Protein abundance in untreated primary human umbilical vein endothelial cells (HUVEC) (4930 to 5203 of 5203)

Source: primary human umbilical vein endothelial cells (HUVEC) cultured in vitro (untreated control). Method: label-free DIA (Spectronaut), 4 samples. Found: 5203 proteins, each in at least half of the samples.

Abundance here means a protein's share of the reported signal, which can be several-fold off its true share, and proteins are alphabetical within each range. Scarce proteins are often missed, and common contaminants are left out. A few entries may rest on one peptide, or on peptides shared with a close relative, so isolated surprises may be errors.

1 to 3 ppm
- ACOT2
- AFG2B
- AIFM2
- ARL15
- ATXN3
- BAD
- BTAF1
- C17orf75
- CC2D1B
- CDKN1B
- CEP41
- CHUK
- DMAC1
- DNAJC21
- DOCK10
- DPCD
- ERC2
- ERCC1
- FTSJ1
- IMPACT
- LIG4
- LRRC14
- MAPKAP1
- MFSD5
- MON1B
- NDUFA1
- NUP42
- PBX1/PBX2
- PXK
- RPS19BP1
- SCRN2
- TARBP2
- TM4SF1
- TRAFD1
- TSEN15
- UPF3B
- USP22
- VAMP4
- WASF1

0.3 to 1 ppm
- ACAD11
- ACVR1
- ANKRD1
- ANKRD13D/ANKRD13A
- ANKS1A
- AP4S1
- ARHGAP24
- ARRB2
- ATG4A
- AURKB
- B4GAT1
- BLOC1S1
- BLOC1S5
- BNIP3L
- BRAP
- C1orf50
- C3orf38
- CCNC
- CDK5RAP1
- CEP55
- CGGBP1
- CHM
- CHRNG
- CPE
- CRIM1
- CRLF3
- CST3
- CTBS
- CTU1
- CUL7
- DDX10
- DMAC2L
- DPH2
- DYNLT3
- EARS2
- EIF1AD
- EIF2S3B
- ELAVL4/ELAVL2
- EMCN
- EPB41
- EPB41L5
- ESM1
- FAM118A
- FAM20B
- FAM210A
- FAM89A
- FARP1
- FITM2
- GALT
- GFM2
- GGACT
- GKAP1
- GOLGA1
- GTF2H2/GTF2H2C
- GTF2H5
- HAUS4
- HAX1
- HMGXB4
- HMSD
- HYCC1
- ID3
- IFT20
- INIP
- INTS10
- KCTD21
- KDM2A
- KHDC4
- KLHL14
- KTI12
- LACC1
- LDB1
- LIMD2
- LIMK2
- LMBRD1
- LPCAT3
- LRRC42
- MAP1LC3A
- MAP3K11
- MAP3K20
- MAP3K3
- MAP3K4
- MAPRE3
- MDC1
- MED9
- MMAA
- MMACHC
- MOCS3
- MSH3
- MT1E
- MVK
- NDFIP1
- NDUFAF1
- NFKBIE
- NIPBL
- NKRF
- NPEPL1
- NR2C2AP
- NTN4
- NUDT15
- NUPR1
- PHKG2
- PHLDA3
- PIK3CA
- PLAT
- PLXDC2
- POM121
- POP7
- PPP1R11
- PPP4R4
- PTGR3
- PXMP2
- RAPGEF6/RAPGEF2
- RBCK1
- RNASEL
- RNF113A
- RNF149
- RP1L1
- RRP7A
- S100P
- SAMD4A
- SAMD4B
- SASH1
- SCAF1
- SCD
- SCD5
- SEC11C
- SIMC1
- SLC17A5
- SLC25A15
- SLC26A2
- SMG6
- SPG7
- SSR2
- STEEP1
- SUPT4H1
- TBC1D22A/TBC1D22B
- TFPI
- THNSL1
- THY1
- TIMP2
- TMEM138
- TMEM181
- TMEM184B
- TMEM41B
- TMEM59
- TNFRSF10C
- TNIK
- TNS2
- TOX4
- TRAF2
- TRAF6
- TTC21B
- TTC4
- UEVLD
- UNC119B
- USP3
- WASH6P
- XPO6
- ZC3H18
- ZFYVE1
- ZNF44
- ZNF750
- ZSWIM8

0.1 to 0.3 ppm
- ADGRE5
- AKAP1
- ARFRP1
- ART4
- ATE1
- BET1L
- BOLA3
- C11orf16
- CASP2
- CHD1L
- CLCN1
- CLK2
- CLTCL1
- DHX32
- DIAPH2
- DNMT3A
- DUS3L
- EAPP
- EML2
- GPR143
- HACD2
- HMGN3
- INPP4A
- ITPR1
- KCTD9
- KYAT1
- L3MBTL3
- LRRC58
- MANBAL
- MT-ATP8
- NSUN4
- ORC4
- PEAR1
- PIP5K1C
- PLXNA1
- PM20D2
- PTPRK
- RLIG1
- RPAP2
- SESTD1
- SH2D3C
- SP3
- SULT1A1/SULT1A2
- TRIM65
- TSC2
- UIMC1
- VEZF1
- ZCRB1
- ZFAND1
- ZNF384
- ZNG1F/ZNG1C/ZNG1E/…
- ZYG11B

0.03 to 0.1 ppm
- ATG4C
- DAPK1
- HLTF
- JAG1
- MINK1
- MT-CO3
- NHEJ1
- PANX1
- RIT1
- RNF185
- SDR39U1
- SNX16
- TERF2
- TGFB2
- TK2
- TSC1
- TTI2

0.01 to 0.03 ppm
- CARNMT1
- FBXW11
- FN3K